**MG 20:3**

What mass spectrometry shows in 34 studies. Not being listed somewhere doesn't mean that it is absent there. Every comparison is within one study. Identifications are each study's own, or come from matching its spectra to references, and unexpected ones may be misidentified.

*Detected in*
- blood plasma (Homo sapiens)  8 studies
- blood serum (Mus musculus)  4 studies
- blood plasma (Mus musculus)  3 studies
- lung (Mus musculus)  2 studies
- right ventricle (Rattus norvegicus)  2 studies
- skeletal muscle (Bos taurus)  1 study
- MDCK cells (Canis lupus familiaris)  1 study
- GSC 8-11 cells (Homo sapiens)  1 study
- blood serum (Homo sapiens)  1 study
- liver (Homo sapiens)  1 study
- fallopian tube epithelial cells (Homo sapiens)  1 study
- ovarian cancer cells (Homo sapiens)  1 study
- MIA PaCa-2 cells (Homo sapiens)  1 study
- cecal contents (Mus musculus)  1 study
- cecal contents (Mus musculus with Clostridioides difficile)  1 study
- feces (Mus musculus)  1 study
- kidney (Mus musculus)  1 study
- liver (Mus musculus)  1 study
- liver tumor (Mus musculus)  1 study
- blood plasma (Mus musculus with Plasmodium chabaudi)  1 study
- cecum (Mus musculus with Escherichia coli)  1 study
- cecum (Mus musculus)  1 study
- cultured kidney cells (Mus musculus)  1 study
- heart (Mus musculus)  1 study
- colon contents (Mus musculus)  1 study
- lung (Mus musculus with Mycobacterium tuberculosis)  1 study
- colon mucosa (Mus musculus)  1 study
- proximal small intestine contents (Mus musculus)  1 study
- mid small intestine contents (Mus musculus)  1 study
- distal small intestine contents (Mus musculus)  1 study
- gastrocnemius muscle (Mus musculus)  1 study
- feces (microbial community with Homo sapiens)  1 study

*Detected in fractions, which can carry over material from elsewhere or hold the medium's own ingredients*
- SH-SY5Y cells, endolysosomes (Homo sapiens)  1 study

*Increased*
- antibiotic cocktail vs normal drinking water, both exposed to air — serum of adult male C57BL/6J mice — 1.7× (n=7)
- STZ plus high-fat diet (STAM) vs control at 7 weeks of age — serum of male C57BL/6 STAM-model mice at 7 weeks of age — 1.6× (n=5)
- 30 h after C. difficile challenge vs before challenge — cecal content of cefoperazone-treated adult C57BL/6 mice — 2.1× (n=7)
- ozone vs air, both on control water — lung tissue of adult male C57BL/6J mice — 1.5× (n=8)
- 4 weeks after Mycobacterium tuberculosis infection vs uninfected — lung of adult female BALB/c mice — 1.7× (n=6)
- 12 weeks after Mycobacterium tuberculosis infection vs uninfected — lung of adult female BALB/c mice — 2.5× (n=5)

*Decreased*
- amoxicillin vs vehicle — luminal contents of the cecum of C57BL/6 mice — 2.9× (n=6)
- amoxicillin vs vehicle — luminal contents of the distal small intestine of C57BL/6 mice — 2.8× (n=6)